Protein abundance in Coffea arabica callus (rows 1–285 of 2287)

Callus is a mass of largely undifferentiated, dividing plant cells. It is induced from explants on solid medium, usually containing plant growth regulators such as auxins. In this study, Arabian coffee calli grown in vitro were profiled by tandem mass tag proteomics. Proteins were matched to a Coffea canephora database, so some entries lack descriptive names.

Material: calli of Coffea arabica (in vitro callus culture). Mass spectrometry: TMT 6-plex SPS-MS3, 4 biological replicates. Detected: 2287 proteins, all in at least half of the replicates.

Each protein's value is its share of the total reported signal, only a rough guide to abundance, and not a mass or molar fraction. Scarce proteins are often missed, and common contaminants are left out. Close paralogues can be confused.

Enolase (CDP15353) [10000 ppm]
Alcohol dehydrogenase 1 (CDP12010) [9300 ppm]
CDP01046 [8700 ppm]
Glyceraldehyde-3-phosphate dehydrogenase 2, cytosolic (CDP13300) [6900 ppm]
Major allergen Pru ar 1 (CDP10320) [6900 ppm]
Germin-like protein subfamily 1 member 7 (CDP14600) [6400 ppm]
Patellin-3 (CDP10711) [6400 ppm]
CDP16029 [6200 ppm]
Apyrase (CDP04088) [5200 ppm]
CDP07813 [5100 ppm]
Probable aldo-keto reductase 2 (CDP10300) [5000 ppm]
CDP18990 [4900 ppm]
Class V chitinase (CDP10190) [4700 ppm]
Alpha-dioxygenase 2 (CDP02145) [4700 ppm]
Transketolase, chloroplastic (CDO97702) [4700 ppm]
CDO98715 [4400 ppm]
Ribulose bisphosphate carboxylase large chain (rbcL) from Coffea arabica [4400 ppm]
CDP10927 [4400 ppm]
Fructose-bisphosphate aldolase 6, cytosolic (CDP15370) [4400 ppm]
Non-classical arabinogalactan protein 30 (CDO99529) [4300 ppm]
Cysteine proteinase inhibitor 1 (CDP04489) [4200 ppm]
CDP16888 [4000 ppm]
Probable beta-D-xylosidase 7 (CDP01027) [3900 ppm]
Allene oxide synthase 2, chloroplastic (CDP07587) [3800 ppm]
Tubulin beta-7 chain (CDP12577) [3800 ppm]
Malate dehydrogenase, mitochondrial (CDP05985) [3700 ppm]
Catalase isozyme 3 (CDP07288) [3700 ppm]
CDP11183 [3600 ppm]
Peroxidase 73 (CDP02582) [3600 ppm]
Elongation factor 2 (CDP08284) [3600 ppm]
Cell division cycle protein 48 homolog (CDP07060) [3500 ppm]
Probable inactive purple acid phosphatase 27 (CDP15781) [3500 ppm]
Pectinesterase/pectinesterase inhibitor 18 (CDO99717) [3400 ppm]
Chitinase 2 (CDP08970) [3400 ppm]
Oryzain beta chain (CDP01294) [3400 ppm]
CDO97216 [3400 ppm]
CDP03645 [3300 ppm]
Isocitrate dehydrogenase (CDP01688) [3300 ppm]
Cysteine proteinase inhibitor 5 (CDP18509) [3200 ppm]
Receptor-like protein 33 (CDP15759) [3100 ppm]
Aspartyl protease family protein At5g10770 (CDP18857) [3100 ppm]
14-3-3-like protein 16R (CDP01506) [3100 ppm]
CDO98724 [3000 ppm]
Chaperonin CPN60-2, mitochondrial (CDO99385) [2900 ppm]
CDP15504 [2900 ppm]
Heat shock cognate protein 80 (CDP13679) [2900 ppm]
Clathrin heavy chain 1 (CDP13994) [2900 ppm]
Phosphoglycerate kinase, cytosolic (CDP16886) [2800 ppm]
Heat shock cognate 70 kDa protein (CDP09040) [2800 ppm]
Benzaldehyde dehydrogenase, mitochondrial (CDP00179) [2700 ppm]
Glutathione S-transferase T1 (CDP09752) [2700 ppm]
Sucrose synthase (CDP03035) [2700 ppm]
Alpha-xylosidase 1 (CDP00611) [2600 ppm]
Polygalacturonase inhibitor (CDP10104) [2600 ppm]
UTP--glucose-1-phosphate uridylyltransferase (CDP01691) [2500 ppm]
Probable aldo-keto reductase 2 (CDP10280) [2500 ppm]
Cysteine-rich repeat secretory protein 55 (CDP03948) [2400 ppm]
5-methyltetrahydropteroyltriglutamate--homocysteine methyltransferase (CDP10525) [2400 ppm]
Phosphoglycerate kinase, cytosolic (CDP13576) [2400 ppm]
L-ascorbate peroxidase 1, cytosolic (CDP08948) [2400 ppm]
Phosphoglucomutase, cytoplasmic (CDP00814) [2400 ppm]
Dehydrin ERD14 (CDP07317) [2300 ppm]
Triosephosphate isomerase, cytosolic (CDP00096) [2300 ppm]
Polyphenol oxidase, chloroplastic (CDO99592) [2300 ppm]
NADP-dependent malic enzyme (CDP03266) [2200 ppm]
Monodehydroascorbate reductase (CDP15387) [2200 ppm]
Phospholipase D alpha 1 (CDO98145) [2200 ppm]
Miraculin (CDO98560) [2200 ppm]
CDP21297 [2200 ppm]
Beta-fructofuranosidase, insoluble isoenzyme CWINV3 (CDO97904) [2100 ppm]
RuBisCO large subunit-binding protein subunit beta, chloroplastic (CDP18583) [2100 ppm]
Beta-xylosidase/alpha-L-arabinofuranosidase 2 (CDO97479) [2100 ppm]
CDP11514 [2100 ppm]
CDP17307 [2100 ppm]
Putative aconitate hydratase, cytoplasmic (CDP05740) [2000 ppm]
Actin-11 (CDP11386) [2000 ppm]
L-ascorbate oxidase homolog (CDP02462) [2000 ppm]
Plasma membrane ATPase 3 (CDP14881) [2000 ppm]
Purple acid phosphatase 2 (CDO97010) [2000 ppm]
Tubulin alpha-1 chain (CDP17586) [1900 ppm]
Succinate--CoA ligase (CDP03772) [1900 ppm]
CDO98669 [1900 ppm]
CDO98283 [1900 ppm]
CDP00264 [1900 ppm]
Nectarin-1 (CDP17748) [1900 ppm]
CDP10299 [1900 ppm]
CDP10334 [1900 ppm]
ATP synthase subunit alpha, mitochondrial (ATPA) from Glycine max [1900 ppm]
Pyruvate decarboxylase 1 (CDP06456) [1900 ppm]
Cathepsin B-like protease 2 (CDP07747) [1900 ppm]
Pyruvate kinase 1, cytosolic (CDO99844) [1800 ppm]
CDP07390 [1800 ppm]
CDP05326 [1800 ppm]
Plasma membrane ATPase 2 (CDP02997) [1800 ppm]
CDP01617 [1800 ppm]
3-isopropylmalate dehydratase large subunit, chloroplastic (CDO99322) [1800 ppm]
Pyrophosphate-energized vacuolar membrane proton pump (CDP10479) [1800 ppm]
Peroxidase 72 (CDP01966) [1700 ppm]
Superoxide dismutase (CDP13915) [1700 ppm]
Beta-galactosidase 8 (CDP07127) [1700 ppm]
CDP00716 [1700 ppm]
DNA damage-repair/toleration protein DRT102 (CDP08545) [1700 ppm]
CDO98981 [1700 ppm]
CDP07449 [1700 ppm]
Embryo-specific protein ATS3A (CDP10407) [1700 ppm]
CDP12362 [1700 ppm]
Hsp70-Hsp90 organizing protein 3 (CDP09905) [1700 ppm]
Malate dehydrogenase (CDO99234) [1700 ppm]
CDP10743 [1700 ppm]
Leucine aminopeptidase 2, chloroplastic (CDP10235) [1700 ppm]
6-phosphogluconate dehydrogenase, decarboxylating 2 (CDP00510) [1700 ppm]
CDO97223 [1600 ppm]
Isocitrate dehydrogenase (CDP06749) [1600 ppm]
Probable glutathione S-transferase MSR-1 (CDP06113) [1600 ppm]
Acid phosphatase 1 (CDO98048) [1600 ppm]
Actin-2 (CDP12785) [1600 ppm]
Glyceraldehyde-3-phosphate dehydrogenase 2, cytosolic (GAPC2) from Oryza sativa [1600 ppm]
Citrate synthase, mitochondrial (CDP07674) [1500 ppm]
Probable sarcosine oxidase (CDP19854) [1500 ppm]
Alpha-L-fucosidase 2 (CDO97236) [1500 ppm]
ATP synthase subunit beta, chloroplastic (atpB) from Coffea arabica [1500 ppm]
CDP13034 [1500 ppm]
Expansin-like A1 (CDP14520) [1500 ppm]
Probable xyloglucan endotransglucosylase/hydrolase protein 16 (CDP15123) [1500 ppm]
Presequence protease 1, chloroplastic/mitochondrial (CDO97160) [1500 ppm]
Photosystem I P700 chlorophyll a apoprotein A2 (psaB) from Coffea arabica [1500 ppm]
Endoglucanase 1 (CDP12234) [1500 ppm]
CDP10817 [1500 ppm]
Acidic endochitinase (CDP16892) [1500 ppm]
Aquaporin PIP2-2 (CDP07111) [1400 ppm]
Cysteine synthase (CDO99063) [1400 ppm]
Oxalate--CoA ligase (CDP05192) [1400 ppm]
26S proteasome regulatory subunit 6A homolog A (CDP17188) [1400 ppm]
V-type proton ATPase catalytic subunit A (CDO97735) [1400 ppm]
Sucrose synthase 2 (CDP17108) [1400 ppm]
CDP15935 [1400 ppm]
Elongation factor 1-alpha (O24534) from Vicia faba [1400 ppm]
Alpha-mannosidase (CDP01879) [1300 ppm]
CDP02212 [1300 ppm]
Dirigent protein 11 (CDP10778) [1300 ppm]
CDP03050 [1300 ppm]
PUTATIVE PSEUDOGENE: Putative mitochondrial outer membrane protein porin 5 (CDP02599) [1300 ppm]
GTP-binding nuclear protein Ran-B1 (CDP04794) [1300 ppm]
Proteasome subunit alpha type-7 (CDO96924) [1300 ppm]
RuBisCO large subunit-binding protein subunit alpha, chloroplastic (CDP07072) [1300 ppm]
Ribulose bisphosphate carboxylase/oxygenase activase 1, chloroplastic (CDP00127) [1300 ppm]
Protein disulfide isomerase-like 1-4 (CDP04357) [1300 ppm]
Luminal-binding protein 5 (CDP12195) [1300 ppm]
CDO97793 [1300 ppm]
Dolichyl-diphosphooligosaccharide--protein glycosyltransferase subunit 2 (CDP03756) [1300 ppm]
Mitochondrial-processing peptidase subunit alpha (CDP03229) [1300 ppm]
Heat shock 70 kDa protein 15 (CDO98063) [1300 ppm]
CDP21817 [1300 ppm]
Adenosine kinase 2 (CDP06751) [1300 ppm]
CDO99441 [1300 ppm]
CDO98310 [1300 ppm]
Proteasome subunit alpha type-3 (CDP14345) [1300 ppm]
CDO98070 [1200 ppm]
V-type proton ATPase subunit G 1 (CDP04360) [1200 ppm]
CDP04411 [1200 ppm]
CDP02971 [1200 ppm]
Probable pectate lyase 18 (CDP15081) [1200 ppm]
Succinate--CoA ligase (CDP14400) [1200 ppm]
CDP10295 [1200 ppm]
Malate dehydrogenase, chloroplastic (CDP12300) [1200 ppm]
Probable aspartic proteinase GIP2 (CDO98879) [1200 ppm]
Glyceraldehyde-3-phosphate dehydrogenase GAPCP2, chloroplastic (CDP13563) [1200 ppm]
Long chain acyl-CoA synthetase 4 (CDP12153) [1200 ppm]
40S ribosomal protein S4-2 (CDP06439) [1200 ppm]
Calnexin homolog (CDO98285) [1200 ppm]
Ferredoxin-dependent glutamate synthase 1, chloroplastic/mitochondrial (CDP09547) [1200 ppm]
CDP18230 [1200 ppm]
CDP06726 [1200 ppm]
Heat shock 70 kDa protein, mitochondrial (CDP16490) [1200 ppm]
Uncharacterized protein At4g06744 (CDO97205) [1200 ppm]
ATP synthase subunit d, mitochondrial (CDP08925) [1200 ppm]
CDP02150 [1200 ppm]
Elongation factor 1-alpha (P43643) from Nicotiana tabacum [1100 ppm]
Fructose-bisphosphate aldolase 3, chloroplastic (CDP00701) [1100 ppm]
Proline iminopeptidase (CDO99576) [1100 ppm]
ATP synthase subunit alpha, chloroplastic (atpA) from Coffea arabica [1100 ppm]
1,4-alpha-glucan-branching enzyme 1, chloroplastic/amyloplastic (CDP07294) [1100 ppm]
Chlorophyll a-b binding protein 21, chloroplastic (CDP06328) [1100 ppm]
Cytochrome P450 708A2 (CDP18910) [1100 ppm]
CDP00050 [1100 ppm]
60S ribosomal protein L6 (CDP10719) [1100 ppm]
Cysteine proteinase inhibitor 6 (CDP09706) [1100 ppm]
4-hydroxy-3-methylbut-2-en-1-yl diphosphate synthase (ferredoxin), chloroplastic (CDP07116) [1100 ppm]
3-ketoacyl-CoA thiolase 2, peroxisomal (CDO99410) [1100 ppm]
CDP04011 [1100 ppm]
Kunitz trypsin inhibitor 5 (CDO98552) [1100 ppm]
Succinate-semialdehyde dehydrogenase, mitochondrial (CDP13555) [1100 ppm]
Glycine--tRNA ligase, mitochondrial 1 (CDO98302) [1100 ppm]
Ubiquitin-activating enzyme E1 1 (CDP09233) [1100 ppm]
40S ribosomal protein S6 (CDP01503) [1100 ppm]
GDP-mannose 3,5-epimerase (CDO99132) [1100 ppm]
Peptidyl-prolyl cis-trans isomerase FKBP62 (CDP03935) [1100 ppm]
CDP18184 [1100 ppm]
CDP10414 [1100 ppm]
40S ribosomal protein S3-3 (CDO97860) [1100 ppm]
Pathogenesis-related protein 1B (CDO97325) [1100 ppm]
Laccase-3 (CDP09079) [1000 ppm]
Alpha-galactosidase (CDP18121) [1000 ppm]
CDP14079 [1000 ppm]
Aspartate aminotransferase, cytoplasmic (CDP03316) [1000 ppm]
Coatomer subunit beta-1 (CDP10604) [1000 ppm]
Elongation factor 1-beta 2 (CDP09698) [1000 ppm]
CDO97356 [1000 ppm]
CDO97206 [1000 ppm]
CDP19574 [1000 ppm]
Glutathione S-transferase T1 (CDP09754) [1000 ppm]
CDP15136 [1000 ppm]
Eukaryotic initiation factor 4A-10 (CDP08290) [1000 ppm]
Puromycin-sensitive aminopeptidase (CDP12042) [1000 ppm]
Probable carboxylesterase 7 (CDO97159) [1000 ppm]
Cytochrome P450 708A2 (CDP07624) [1000 ppm]
Pyruvate dehydrogenase E1 component subunit alpha, mitochondrial (CDP00234) [1000 ppm]
Peroxiredoxin-2E, chloroplastic (CDP15352) [1000 ppm]
V-type proton ATPase subunit B2 (VHA-B2) from Arabidopsis thaliana [990 ppm]
CDP00056 [990 ppm]
Selenium-binding protein 1 (CDP15102) [980 ppm]
Aminomethyltransferase, mitochondrial (CDP04419) [970 ppm]
Aspartic proteinase Asp1 (CDP10935) [960 ppm]
CDP14327 [960 ppm]
CDO97787 [960 ppm]
Fatty acid amide hydrolase (CDO97351) [960 ppm]
UDP-glycosyltransferase 91C1 (CDP00929) [950 ppm]
Citrate synthase 5, mitochondrial (CDP18733) [950 ppm]
CDP07384 [950 ppm]
Reticuline oxidase (CDP11520) [940 ppm]
Probable 2-oxoacid dependent dioxygenase (CDP10240) [930 ppm]
Mitochondrial outer membrane protein porin of 36 kDa (CDP00288) [930 ppm]
Berberine bridge enzyme-like 18 (CDP12596) [930 ppm]
CDP21488 [930 ppm]
Cytochrome c1-1, heme protein, mitochondrial (CDP14886) [920 ppm]
CDP19815 [920 ppm]
Probable inactive purple acid phosphatase 27 (CDP15780) [920 ppm]
Calreticulin (CDP18240) [920 ppm]
Protein transport protein SEC31 homolog A (CDP18776) [920 ppm]
Nucleoside diphosphate kinase B (CDP09424) [910 ppm]
CDP15924 [910 ppm]
Monodehydroascorbate reductase, chloroplastic/mitochondrial (CDP12070) [910 ppm]
Probable mannitol dehydrogenase (CDP01600) [910 ppm]
60S ribosomal protein L5 (CDP17898) [900 ppm]
Aldehyde dehydrogenase 1 (CDP18933) [900 ppm]
CDO99610 [890 ppm]
Serine carboxypeptidase-like 51 (CDP07012) [890 ppm]
CDP00783 [880 ppm]
Dihydrolipoyllysine-residue acetyltransferase component 3 of pyruvate dehydrogenase complex, mitochondrial (CDO97885) [880 ppm]
Carbamoyl-phosphate synthase large chain, chloroplastic (CDP18860) [880 ppm]
CDP03083 [870 ppm]
L-ascorbate peroxidase T, chloroplastic (CDP10929) [870 ppm]
Chlorophyll a-b binding protein 36, chloroplastic (CDP19007) [870 ppm]
CDP03836 [870 ppm]
Calmodulin (P04464) from Triticum aestivum [860 ppm]
CDP02688 [860 ppm]
CDP14297 [860 ppm]
Guanine nucleotide-binding protein subunit beta-like protein (CDO98381) [860 ppm]
CDP03518 [850 ppm]
3-deoxy-manno-octulosonate cytidylyltransferase, mitochondrial (CDP05912) [850 ppm]
Probable mitochondrial-processing peptidase subunit beta, mitochondrial (CDP02290) [850 ppm]
Glutamate dehydrogenase B (CDP14320) [850 ppm]
40S ribosomal protein SA (CDO98217) [850 ppm]
Glyceraldehyde-3-phosphate dehydrogenase A, chloroplastic (CDP18560) [850 ppm]
CDP05129 [850 ppm]
CDP05039 [840 ppm]
CDP12113 [840 ppm]
CDP10617 [830 ppm]
CDP15006 [830 ppm]
UDP-glucose 6-dehydrogenase 1 (CDP02294) [830 ppm]
CDO99718 [830 ppm]
CDP01652 [830 ppm]
Importin subunit alpha-1b (CDO98799) [830 ppm]
CDO97228 [820 ppm]
CDP14508 [820 ppm]
Sphingosine-1-phosphate lyase (CDO98629) [810 ppm]
CDO98503 [810 ppm]
Guanosine nucleotide diphosphate dissociation inhibitor 1 (CDP11069) [810 ppm]
2-methylene-furan-3-one reductase (CDP00161) [810 ppm]
Proteasome subunit alpha type-6 (CDP03072) [810 ppm]
Putative lipid-transfer protein DIR1 (CDO97873) [800 ppm]
T-complex protein 1 subunit eta (CDP04844) [800 ppm]
60S ribosomal protein L31 (CDP07738) [790 ppm]
60S acidic ribosomal protein P0 (CDP14047) [790 ppm]
Probable xyloglucan endotransglucosylase/hydrolase protein 33 (CDP00178) [790 ppm]

The most abundant proteins include glycolytic enzymes such as enolase, cytosolic GAPDH and cytosolic aldolase, along with alcohol dehydrogenase 1, which points to fermentative metabolism. Defence-related proteins are also prominent: a Bet v 1-type PR-10 protein, germin-like protein, several chitinases and cysteine protease inhibitors. Some plastid proteins, including transketolase and the Rubisco large chain, are still detected at appreciable levels. The study used only two biological replicates per tissue, so the four replicate values are repeat measurements of those two samples and are not independent.